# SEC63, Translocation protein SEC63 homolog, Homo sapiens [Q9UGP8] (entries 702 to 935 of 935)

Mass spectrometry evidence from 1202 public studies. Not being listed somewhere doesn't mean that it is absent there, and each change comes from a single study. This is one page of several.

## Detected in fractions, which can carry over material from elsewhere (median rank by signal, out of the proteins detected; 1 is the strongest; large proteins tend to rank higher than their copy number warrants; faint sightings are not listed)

HEK293T cells, microsomes	#350 of 6400 (1 study)
fibroblasts, organelles	#370 of 6700 (1 study)
DOK cells, migrasomes	#220 of 2300 (1 study)
glioblastoma cells, mitochondria-associated membranes	#410 of 7500 (1 study)
PC-3 cells, membranes	#330 of 4600 (1 study)
fibroblasts, organelles (Homo sapiens with Murine respirovirus)	#420 of 6700 (1 study)
K562 cells, mitochondria	#290 of 3100 (1 study)
HepG2 cells, mitochondria	#210 of 1700 (1 study)
fibroblasts, nucleus (Homo sapiens with Murine respirovirus)	#490 of 6600 (1 study)
HEK293 cells, mitochondria	#360 of 3400 (5 studies, 290 to 760)
fibroblasts, mitochondria	#300 of 2300 (1 study)
pancreatic cancer cell lines, nucleus	#330 of 2800 (1 study)
fibroblasts, nucleus	#520 of 6600 (1 study)
trophectoderm stem cells, nanovesicles	#310 of 2100 (1 study)
RT4 cells, amyloid fraction	#250 of 1300 (1 study)
IMR-5 cells, plasma membrane	#480 of 4500 (1 study)
SK-BR-3 cells, membranes	#360 of 2500 (1 study)
Ewing sarcoma xenograft tumors, plasma membrane (Homo sapiens with Mus musculus)	#320 of 1800 (1 study)
SK-N-BE(2)-C cells, plasma membrane	#540 of 4900 (1 study)
liver, microsomes	#480 of 3800 (1 study)
Kelly cells, plasma membrane	#470 of 3400 (1 study)
pancreatic cancer cell lines, cell surface	#510 of 3600 (1 study)
U2OS cells, mitochondria	#400 of 2100 (1 study)
NCCIT cells, membranes	#510 of 3400 (1 study)
neuroblastoma xenograft, plasma membrane	#570 of 4300 (1 study)
RPE1 cells, chromatin	#610 of 4600 (1 study)
HEK293 cells, soluble fraction	#590 of 4300 (1 study)
adipocytes, mitochondria	#410 of 2000 (1 study)
plasma cells, cell surface	#540 of 3500 (1 study)
SH-SY5Y cells, mitochondria	#500 of 3000 (1 study)
NLF cells, plasma membrane	#630 of 4300 (1 study)
myoblasts, membranes	#530 of 3000 (1 study)
iPSC-derived cortical neurons, insoluble fraction	#560 of 3200 (1 study)
rhabdomyosarcoma cells, membranes	#650 of 4500 (1 study)
K562 cells, lysosomes	#600 of 3700 (1 study)
SH-SY5Y cells, plasma membrane	#700 of 4600 (1 study)
NGP cells, plasma membrane	#790 of 5500 (1 study)
SK-N-AS cells, plasma membrane	#720 of 4400 (1 study)
HEK293F cells, microsomes	#650 of 3500 (1 study)
P493-6 cells, membranes	#580 of 2700 (1 study)
SUP-B15 cells, cell surface	#540 of 2300 (1 study)
K562 cells, mitochondria insoluble fraction	#580 of 2700 (1 study)
MRC-5 cells, membranes	#610 of 2800 (1 study)
HEK293T cells, gel filtration complex fractions	#460 of 1500 (1 study)
HEK293T cells, extracellular vesicles	#750 of 4200 (1 study)
SH-SY5Y cells, extracellular neuromelanin-like granules	#520 of 1900 (1 study)
LAPC-4 cells, extracellular vesicles	#940 of 5600 (1 study)
AMO-1 cells, cell surface	#730 of 3300 (3 studies, 660 to 970)
NBL-S cells, plasma membrane	#900 of 4800 (1 study)
HEK293T cells, mitochondria	#680 of 2800 (2 studies, 560 to 810)
HAP1 cells, mitochondria	#690 of 2700 (1 study)
RPMI 8226 cells, cell surface	#720 of 2900 (2 studies, 610 to 830)
BV-173 cells, cell surface	#700 of 2500 (1 study)
K562 cells, lysosomal insoluble fraction	#880 of 3600 (1 study)
HEK293 cells, exported nanoparticle-condensate complexes	#750 of 2500 (1 study)
HEK293 cells, polysome fractions 9-10	#810 of 2900 (1 study)
induced pluripotent stem cells, mitochondria-enriched membranes	#880 of 3300 (1 study)
liver, low-speed pellet	#920 of 3600 (1 study)
HEK293T cells, lysosomes	#810 of 2700 (1 study)
KBM-7 cells, chromatin	#880 of 3200 (1 study)
HCT116 cells, nucleus	#1100 of 4700 (1 study)
kidney organoids, cellular fraction	#1000 of 4100 (1 study)
HEK293 cells, chromatin	#1100 of 4500 (1 study)
foreskin fibroblasts, cytoplasm	#1400 of 5900 (1 study)
naive pluripotent stem cells, chromatin	#1400 of 5600 (1 study)
K562 cells, NP-40-soluble fraction	#1400 of 5400 (1 study)
NB-EBC1 cells, plasma membrane	#1400 of 5000 (1 study)
A549 cells, early endosomes (Homo sapiens with Influenza A virus)	#1700 of 7400 (1 study)
engineered vascular tissue, ECM-enriched extract (guanidine)	#1800 of 7800 (1 study)
A549 cells, late endosomes (Homo sapiens with Influenza A virus)	#1800 of 7200 (1 study)
IMR-90 cells, insoluble fraction	#1900 of 7300 (1 study)
cerebral cortex, microvessels	#1800 of 6100 (1 study)
engineered vascular tissue, soluble extract	#2000 of 8100 (1 study)

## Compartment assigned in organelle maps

endoplasmic reticulum	U2OS cells, Flp-In 293 cells, MRC-5 cells, fibroblasts, HFFF2 cells, liver, HEK293 cells, SGBS adipocytes, THP-1 cells, iNeurons, CFBE41o- cells, A549 cells

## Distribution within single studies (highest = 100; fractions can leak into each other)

BT-549 cells 100, HCC1937 cells 78, HCC1187 cells 73, HCC1954 cells 68, down to MCF7 cells 56
BT-20 cells 100, MDA-MB-157 cells 71, SUM149PT cells 68, HCC38 cells 67, down to HCC1419 cells 52
hepatocytes 100, hepatic stellate cells 55, Kupffer cells 47, liver sinusoidal endothelial cells 21
foreskin fibroblasts 100, induced pluripotent stem cells 63, embryoid bodies 45
induced pluripotent stem cells 100, HT-29 cells 56, RKO cells 14
SUP-B15 cells cell surface 100, BV-173 cells cell surface 63, TOM-1 cells cell surface 53, BEL-1 cells cell surface 44, down to KOPN-8 cells cell surface 9
HL-60 cells 100, MOLM-13 cells 63, THP-1 cells 61, UT-7 cells 58, down to SD-1 cells 22
RPMI-7951 cells 100, SK-MEL-3 cells 85, SK-MEL-1 cells 48, G-361 cells 41, down to A375 cells 34
SU.86.86 cells 100, KYSE-270 cells 54, COR-L24 cells 50, TT cells 49
fractions of trophectoderm stem cells: nanovesicles 100, whole 26, extracellular vesicles 4
CAL-33 cells 100, SK-N-AS cells 91, HEK293T cells 81, Jurkat cells 44
RPE1 cells 100, HEK293T cells 97, U2OS cells 79, HCT116 cells 47
PLC/PRF/5 cells 100, SNU-387 cells 66, Huh7 cells 53, HepG2 cells 46, down to SNU-182 cells 24
K562 cells 100, A431 cells 94, SK-MEL-2 cells 72, NCI-H2030 cells 70, down to SK-MEL-147 cells 39
PANC-1 cells 100, AsPC-1 cells 75, SW1990 cells 69, HPAC cells 45, down to Panc 10.05 cells 29
HepG2 cells 100, LNCaP cells 75, MCF7 cells 34, GAMG cells 31, down to RKO cells 1
PLC/PRF/5 cells 100, SNU-387 cells 65, Huh7 cells 53, HepG2 cells 46, down to PH5CM-LTb1 cells 20
JHOC-5 cells 100, ES-2 cells 82, SK-OV-3 cells 79, KURAMOCHI cells 69, down to A2780 cells 47
MCF10A cells 100, BT-549 cells 98, MDA-MB-231 cells 28
fractions of HEK293T cells: REEP5-positive ER membrane vesicles 100, microsomes 10, whole 3
fractions of HEK293T cells: SEC61b-positive ER membrane vesicles 100, microsomes 12, whole 5
fractions of MDA-MB-231 cells: motile vesicles 100, blebbisomes 84, large extracellular vesicles 52, small extracellular vesicles 5

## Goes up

adrenocortical tumour vs normal adrenal tissue, in adrenal gland tissue from children: 1.6x (n=32)
EBV infection (4 days) vs uninfected, in primary B cells isolated from human peripheral blood and cultured: 1.6x (n=3)
EBV infection (7 days) vs uninfected, in primary B cells isolated from human peripheral blood and cultured: 1.8x (n=3)
EBV infection (14 days) vs uninfected, in primary B cells isolated from human peripheral blood and cultured: 2.1x (n=3)
EBV infection (28 days) vs uninfected, in primary B cells isolated from human peripheral blood and cultured: 2x (n=3)
adipogenic differentiation (14 days) vs undifferentiated, in human bone marrow-derived mesenchymal stromal cells expanded in culture: 1.6x (n=5)
colon tumour vs non-tumour mucosa, in extracellular vesicles isolated from the interstitium of human colon tissue: 1.8x (n=10)
Toxoplasma gondii infection vs uninfected, in cultured human cells: 1.6x (n=6)
Zika virus infection vs mock, in empty-vector control cells, in human Huh7.5 hepatoma cells transduced with lentivirus: 2x (n=4)
dengue virus 2 infection vs mock, in empty-vector control cells, in human Huh7.5 hepatoma cells transduced with lentivirus: 2.4x (n=5)
induced hepatocytes vs iPSCs, both control, in induced hepatocytes differentiated from human iPSCs in culture vs human induced pluripotent stem cells: 1.6x (n=5)
day 7 of neuronal differentiation vs undifferentiated iPSCs, in human KOLF2.1J iPSCs differentiated into neurons in culture: 1.5x (n=5)
day 5 vs day 0 of doxycycline-induced NGN3 differentiation, in human NGN3-inducible iPSC-derived neurons (NGN3m line) differentiated in culture: 1.8x (n=3)
day 5 vs day 3 of doxycycline-induced NGN3 differentiation, in human NGN3-inducible iPSC-derived neurons (NGN3m line) differentiated in culture: 1.7x (n=3)
day 4 of differentiation vs day 0 iPSCs, in human Ff-I01 iPSCs differentiated into hepatocyte-like cells in 2D culture: 2.5x (n=2)
day 7 of differentiation vs day 0 iPSCs, in human Ff-I01 iPSCs differentiated into hepatocyte-like cells in 2D culture: 2x (n=3)
day 9 of differentiation vs day 0 iPSCs, in human Ff-I01 iPSCs differentiated into hepatocyte-like cells in 2D culture: 1.6x (n=3)
day 11 of differentiation vs day 0 iPSCs, in human Ff-I01 iPSCs differentiated into hepatocyte-like cells in 2D culture: 2.1x (n=3); this study has 3 more such comparisons
CTL019 CAR-T cells (3 days) vs no CAR-T cells, non-targeting control, in human JeKo-1 mantle cell lymphoma cells with CRISPR activation: 1.5x (n=3)
10-fold excess cysteine vs complete medium (24 h), in human K562 cells: 1.8x (n=4)
apalutamide-resistant vs parental, in human LNCaP prostate cancer cells grown as 3D organoids in matrix: 2.1x (n=4)
LNCaP prostate cancer cells vs benign RWPE-1 cells, both in MEM, in human LNCaP prostate cancer cells vs human RWPE-1 benign prostate epithelial cells: 1.7x (n=3)
compound T (48 h) vs DMSO, in human LNCaP cells: 1.5x (n=3)
CAF-induced MDSC vs immature dendritic cells, in monocyte-derived myeloid cells from healthy human blood donors: 1.6x (n=3)
doxycycline-induced CDS2 knockout vs DMSO vehicle, in human OMM2.5 uveal melanoma cells expressing Cas9 with a doxycycline-inducible CDS2 sgRNA: 1.3x (n=3)
day 59 duct-like organoids vs day 13 pancreatic progenitors, in pancreatic cells differentiated in vitro from human embryonic stem cell line HUES8: 1.3x (n=3)
10 µM TBBPA vs DMSO (8 days), in in vitro differentiated human SGBS adipocytes: 2.7x (n=4)
10 µM TCBPA vs DMSO (8 days), in in vitro differentiated human SGBS adipocytes: 1.6x (n=4)
retinoic acid in 10% FBS for 6 days vs undifferentiated, in human SH-SY5Y neuroblastoma cells: 4.4x (n=3)
retinoic acid then retinoic acid plus TPA in 10% FBS for 6 days vs undifferentiated, in human SH-SY5Y neuroblastoma cells: 3.2x (n=3)
differentiation for 10 days vs undifferentiated, wild type, in human SH-SY5Y neuroblastoma cells: 1.5x (n=3)
7 days after wounding vs 1 day after wounding, in full-thickness skin biopsies from leg wounds of healthy older adults: 1.3x (n=14)
FB23-2 (8 µM, 24 h) vs DMSO, in patient-derived SU-DIPGXIII diffuse midline glioma cells: 2x (n=3)
oxaliplatin vs untreated, both with scramble siRNA, in human SW620 colorectal cancer cells: 3.1x (n=3)
SW620 vs SW480 cells, in human SW620 colorectal adenocarcinoma cells vs human SW480 colorectal adenocarcinoma cells: 1.3x (n=3)
chronic vs acute stimulation at day 6, in in vitro stimulated primary human T cells: 1.7x (n=3)
chronic vs acute stimulation at day 8, in in vitro stimulated primary human T cells: 1.7x (n=3)
CPSF6 knockdown vs non-silencing control, both at 39 °C, in human U-2 OS osteosarcoma cells: 1.7x (n=4)
DON vs untreated, in human U937 promonocytic cells: 1.4x (n=3)
DON plus prostratin vs untreated, in human U937 promonocytic cells: 1.4x (n=3)

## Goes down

TGS1 knockdown vs control shRNA, in human acute myeloid leukaemia cells: 1.7x (n=3)
day 43 vs day 0 of differentiation, in human cerebral organoids derived from stem cells: 1.3x (n=4)
day 70 vs day 0 of differentiation, in human cerebral organoids derived from stem cells: 1.4x (n=4)
day 120 vs day 0 of differentiation, in human cerebral organoids derived from stem cells: 1.3x (n=4)
cortical organoids (IDMA medium) vs undifferentiated iPSCs, in 10-week cortical organoids differentiated from human induced pluripotent stem cells vs human induced pluripotent stem cells (UCLiOO017-A-1 line): 2.2x (n=3)
cortical organoids (BrainPhys medium) vs undifferentiated iPSCs, in 10-week cortical organoids differentiated from human induced pluripotent stem cells vs human induced pluripotent stem cells (UCLiOO017-A-1 line): 2.5x (n=3)
embryoid bodies vs iPSCs, in embryoid bodies differentiated from human hi12 iPSCs vs human hi12 induced pluripotent stem cells: 1.4x (n=3)
neoplastic parenchyma vs histologically healthy acinar parenchyma, in microdissected parenchymal regions of pancreas from pancreatic ductal adenocarcinoma patients: 3.4x (n=9)
20 µM berberine vs DMSO control, in human HCT116 colon cancer cells: 2.3x (n=3, technical repeats)
AIFM1 knockout vs wild type, in AIFM1 complex size-exclusion fractions (100-200 kDa) of lysates from human HEK293T cells: 2.4x (n=4)
day 20 of HC3X differentiation vs day 0 undifferentiated, in human induced pluripotent stem cells undergoing hepatogenic differentiation: 1.6x (n=4)
day 40 neurons vs undifferentiated iPSCs, in human iPSC-derived NGN2-induced glial-free excitatory neurons (igNeurons) differentiated from iPSCs: 1.7x (n=3)
iPSC 201B7 vs parental dermal fibroblasts, in human induced pluripotent stem cells 201B7 vs human dermal fibroblasts HDF1388 in culture: 1.7x (n=3)
apical-out suspension culture vs Matrigel culture, both in differentiation medium for 6 days, in human jejunal enteroids derived from adult stem cells: 1.8x (n=4)
chronic BRAF-inhibitor resistant vs parental, both DMSO-treated, in human K029A melanoma cells: 1.4x (n=3)
severe alcohol-related hepatitis vs healthy liver, in RIPA-soluble protein fraction of human liver tissue: 1.6x (n=11)
MDA-MB-231 triple-negative breast cancer cells vs non-tumorigenic MCF-10A cells, in human MDA-MB-231 breast cancer cells vs human MCF-10A breast epithelial cells: 3.6x (n=9)
PMA vs untreated, in human MO3.13 oligodendroglial cell line: 1.5x (n=3)
interferon gamma (M1 polarisation) vs M-CSF-only control, in surface proteins of human monocyte-derived macrophages differentiated in culture from CD14+ blood monocytes: 1.8x (n=2)
acinar cell carcinoma vs normal, in formalin-fixed paraffin-embedded pancreas tissue from people: 2x (n=9)
pancreatoblastoma vs normal, in formalin-fixed paraffin-embedded pancreas tissue from people: 5.1x (n=9)
pancreatic ductal adenocarcinoma vs normal, in formalin-fixed paraffin-embedded pancreas tissue from people: 4.5x (n=9)
pancreatoblastoma vs acinar cell carcinoma, in formalin-fixed paraffin-embedded pancreas tissue from people: 2.6x (n=10)
2% DMSO vs N2B27 medium without DMSO, in human naive pluripotent stem cells differentiated in 2D culture toward trophectoderm: 1.7x
TA shRNA knockdown vs no knockdown, both with doxycycline for 9 days, in human WaGa Merkel cell carcinoma cells: 1.5x (n=3)
TA shRNA knockdown vs wild type (10 days), in human WaGa Merkel cell carcinoma cells: 1.9x (n=3)

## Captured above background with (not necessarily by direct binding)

NCAP-GFP-His pull-down vs GFP-His alone, both untreated, in anti-His pull-downs from human A549 lung carcinoma cells transfected with GFP-His-tagged constructs: quantified only in NCAP, untreated (n=3)
V5-MSR1 pull-down vs V5-EGFP pull-down, both after IFNα, in anti-V5 pull-downs from human A549 cells expressing doxycycline-induced V5-tagged proteins: quantified only in MSR1 IFN (n=3)
FLAG-PLIN5 pull-down vs FLAG-β-Gal pull-down, in anti-FLAG pull-downs from human AC16 cardiomyocytes: quantified only in PLIN5 wt IP (n=3)
FLAG-PLIN5(Δ461-463) pull-down vs FLAG-β-Gal pull-down, in anti-FLAG pull-downs from human AC16 cardiomyocytes: quantified only in PLIN5 Δ461-463 IP (n=3)
TurboID-KCNK3 pull-down vs YFP or empty-vector control, in streptavidin pull-downs of biotinylated proteins from human cells expressing TurboID constructs: 2.3x (n=4)
APEX-KCNK3 pull-down vs YFP or empty-vector control, in streptavidin pull-downs of biotinylated proteins from human cells expressing APEX constructs: quantified only in APEX-KCNK3 (n=3)
His-VAPA pull-down vs His-GFP alone, in His-tag pull-downs from cultured human cells: 2.7x (n=4)
SpCas9-Flag pull-down vs negative control pull-down, in anti-FLAG pull-downs from human DU145 cells: quantified only in SpCas9-Flag (n=3)
x-alk-IAA probe with UV vs DMSO vehicle, in neutravidin pull-downs of clicked probe-labeled proteins from human epithelial cancer cells: quantified only in x-alk-IAA UV (n=4)
V5-MOSPD2 pull-down vs untagged control pull-down, in anti-V5 nanobody pull-downs from Toxoplasma gondii ME49-infected human foreskin fibroblasts: quantified only in V5-MOSPD2 bait (n=2)
anti-FLAG (FLAG-TCF7L1) pull-down vs IgG control, in chromatin immunoprecipitates from doxycycline-induced human H9-TCF7L1 embryonic stem cells: 9.7x (n=3)
ZCCHC4-GFP pull-down vs GFP alone, in anti-GFP pull-downs from human HEK293 cells expressing ZCCHC4-GFP vs anti-GFP pull-downs from human HEK293 cells expressing GFP: 6x (n=6)
GFP-METTL9 pull-down vs GFP alone, in GFP-Trap pull-downs from human HEK-293 T-REx Flp-In cells: 8.1x (n=3)
GFP-FIP200 pull-down vs GFP alone, complete medium, in GFP-Trap pull-downs from doxycycline-induced human Flp-In T-REx 293 cells: 8.7x (n=3)
GFP-FIP200 pull-down vs GFP alone, EBSS starvation for 2 h, in GFP-Trap pull-downs from doxycycline-induced human Flp-In T-REx 293 cells: 6.5x (n=3)
E326K GCase pull-down vs empty vector control, in anti-FLAG pull-downs from human Flp-In T-REx HEK293 cells inducibly expressing V5-FLAG-tagged GCase or empty vector: 4.5x (n=2)
SLC6A8 wild-type pull-down vs GFP alone, in Strep-Tactin pull-downs from human HEK293 Jump-In cells expressing Strep-HA tagged bait: quantified only in SLC6A8 WT (n=2)
SLC4A2 pull-down vs GFP alone, in StrepTactin pull-downs from doxycycline-induced human HEK 293 cells overexpressing a Strep-HA-tagged bait: quantified only in SLC4A2 (n=2)
SLC4A4 pull-down vs GFP alone, in StrepTactin pull-downs from doxycycline-induced human HEK 293 cells overexpressing a Strep-HA-tagged bait: quantified only in SLC4A4 (n=2)
HA-CCDC127 pull-down vs mock, both in FAM136A knockout cells, in anti-HA immunoprecipitates from human HEK293 Flp-In T-REx FAM136A knockout cells grown on glucose: quantified only in HA-CCDC127 (n=4)
ALFA-calnexin pull-down vs empty vector pull-down, in anti-ALFA pull-downs from human HEK293T CNX knockout cells: quantified only in ALFA-CNX (n=3)
FAM134B BiCAP pull-down vs control vector pull-down, in anti-GFP BiCAP pull-downs from human HEK293T cells co-expressing V1 and V2 constructs: 2.8x (n=3)
FAM134B BiCAP pull-down vs control vector pull-down, both with Torin 1, in anti-GFP BiCAP pull-downs from human HEK293T cells co-expressing V1 and V2 constructs: 4.2x (n=3)
SFB-FAM134B pull-down vs SFB-empty pull-down, both with non-targeting siRNA, in pull-downs of SFB-tagged proteins from human HEK293T cells: 5.2x (n=3)
with hydroxylamine vs without hydroxylamine, in acyl-biotin exchange pull-downs from human HEK293T cells: 21x (n=2)
GPER1-APEX2 proximity labelling vs APEX2-NES control, in streptavidin pull-downs of biotinylated proteins from human HEK293T cells transiently expressing APEX2 fusion proteins: 2.4x (n=3)
PLD3-FLAG pull-down vs untagged PLD3 control, in anti-FLAG pull-downs from human HEK293T cells co-expressing PLD3 and FICD: 6.3x (n=3)
EMC1-myc (Bpa variants) pull-down vs empty vector control, in anti-myc pull-downs from human HEK293T cells: 3.8x (n=4)
ER-tag anti-HA IP vs control-tag IP, in human HEK293T cells expressing EMC3-mScarlet epitope-tag constructs: 47x (n=3)
WEL028 (1 µM, 48 h) probe pull-down vs DMSO vehicle, FES S700C knock-in, in WEL028 probe streptavidin pull-downs from human HL-60 cells differentiated towards macrophages with PMA (16 nM, 48 h): quantified only in S700C WEL028 (n=3)
IRE1α-TurboID vs V5-TurboID control, both with DMSO, in streptavidin pull-downs of biotinylated proteins from human HMC-1.2 mast cell leukemia cells expressing IRE1α-TurboID vs streptavidin pull-downs of biotinylated proteins from human HMC-1.2 mast cell leukemia cells expressing V5-TurboID: quantified only in IRE1a DMSO (n=3)
IRE1α-TurboID vs V5-TurboID control, both with tunicamycin, in streptavidin pull-downs of biotinylated proteins from human HMC-1.2 mast cell leukemia cells expressing IRE1α-TurboID vs streptavidin pull-downs of biotinylated proteins from human HMC-1.2 mast cell leukemia cells expressing V5-TurboID: quantified only in IRE1a TM (n=3)
probe 1 vs Navtemadlin alone without probe, in streptavidin-enriched proteins from human SJSA-1 cells photo-crosslinked with clickable probes: 2.6x (n=4)
probe 2 vs Navtemadlin alone without probe, in streptavidin-enriched proteins from human SJSA-1 cells photo-crosslinked with clickable probes: 5.6x (n=4)
OB-b3 probe vs parent compound OB-b alone, in streptavidin-type (NeutrAvidin) enrichment of probe-labelled proteins from human SJSA-1 cells: quantified only in probe (n=4)
probe PP-2 vs parent compound without probe, in biotin-neutravidin enrichments of photo-crosslinked, clicked proteins from human SJSA-1 osteosarcoma cells: quantified only in probe (n=4)
NS2A BioID vs negative control, in BioID proximity-labelled proteins from human T-REx HEK293 cells: 3.6x (n=3)
NS4A BioID vs negative control, in BioID proximity-labelled proteins from human T-REx HEK293 cells: 12x (n=4)
NS4B BioID vs negative control, in BioID proximity-labelled proteins from human T-REx HEK293 cells: 5.7x (n=4)

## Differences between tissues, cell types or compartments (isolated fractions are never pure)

primary adipocytes vs stromal vascular fraction, in Homo sapiens: 1.8x higher (n=7)
membrane/organelle fraction vs cytosol, resting cells, in Homo sapiens CD4+ T cells: 3.8x higher (n=3)
isolated cerebral vessels vs bulk cortical tissue, in cortical brain tissue of healthy adult humans: 3.3x higher (n=4)
nucleus vs cytoplasm in mock-infected cells, in Homo sapiens cultured cells: 5.6x lower (n=4)
cultured fibroblasts vs cultured keratinocytes, in Homo sapiens: 1.9x lower (n=5)
fibroblasts vs iPSCs, in Homo sapiens: 1.6x higher (n=3)
nuclear vs cytoplasmic fraction, mock-infected, in Homo sapiens foreskin fibroblasts: 2.9x lower (n=3)
plasma membrane vs crude membrane in HBMEC/ciB cells, in Homo sapiens HBMEC/ciB cells: 1.7x lower (n=3)
HCT116 vs HCT15 cells, both with BSA vehicle, in Homo sapiens: 2.8x lower (n=6)
nuclear fraction vs cytoplasmic fraction, in Homo sapiens HEK293F cells: 1.6x lower (n=4)
microsomes vs cell lysate, in human HEK293T cells expressing cleavable epitope-tagged REEP5: 2.4x higher (n=3)
microsomes vs cell lysate, in human HEK293T cells expressing cleavable epitope-tagged SEC61b: 2.2x higher (n=3)
hepatic stellate cells vs hepatocytes, in Homo sapiens: 1.8x lower (n=3)
HepG2 cells vs PH5CH hepatocytes, in Homo sapiens: 1.6x higher (n=3)
HT-29 cells vs iPSCs, in Homo sapiens: 1.7x lower (n=3)
HUVECs vs iPSCs, in Homo sapiens: 1.7x lower (n=3)
liver sinusoidal endothelial cells vs hepatocytes, in Homo sapiens: 4.8x lower (n=3)
low-density vs normal-density neutrophils, both from G-CSF-treated donors, in Homo sapiens: 1.8x higher (n=6)
MoVes vs small EVs, in extracellular vesicles from human MDA-MB-231 breast cancer cells: 20x higher (n=3)
nucleus vs cytosol, in human neural stem cells: 1.7x higher (n=4)
islets vs exocrine tissue, non-pregnant, in Homo sapiens: 1.7x lower (n=6)
stroma vs tumor epithelium, in Homo sapiens: 1.8x lower (n=15)
RKO cells vs iPSCs, in Homo sapiens: 7x lower (n=3)
SCC-25 cells vs HSC-6 cells, in Homo sapiens: 2.2x higher (n=3)
extruded nanovesicles vs whole cell lysate, in Homo sapiens trophectoderm stem cells: 2.6x higher (n=5)
extracellular vesicles vs whole cell lysate, in Homo sapiens trophectoderm stem cells: 5.4x lower (n=6)
visceral vs subcutaneous adipose tissue, in Homo sapiens: 3.1x lower (n=32)

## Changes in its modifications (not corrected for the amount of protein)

S585 phosphorylation (Q9UGP8): 8 days vs 0 min of differentiation, in human pluripotent stem cells differentiating into cerebral organoids: 1.7x lower (n=4)
S597 phosphorylation (Q9UGP8): 4 days vs 0 min of differentiation, in human pluripotent stem cells differentiating into cerebral organoids: 1.8x lower (n=4)
S597 phosphorylation (Q9UGP8): 8 days vs 0 min of differentiation, in human pluripotent stem cells differentiating into cerebral organoids: 2x lower (n=4)
S619 phosphorylation (Q9UGP8): vvDD-IL2 vaccinia virus infection vs mock, in human PANC-1 pancreatic carcinoma cells: 2.2x higher (n=4)
T537 phosphorylation (Q9UGP8): vvDD-IL2 vaccinia virus infection vs mock, in human PANC-1 pancreatic carcinoma cells: 1.4x higher (n=4)
T537 phosphorylation (Q9UGP8): LB-100 (4 µM, 12 h) vs untreated, in human SW-480 colorectal adenocarcinoma cells: quantified only in LB-100 (n=4)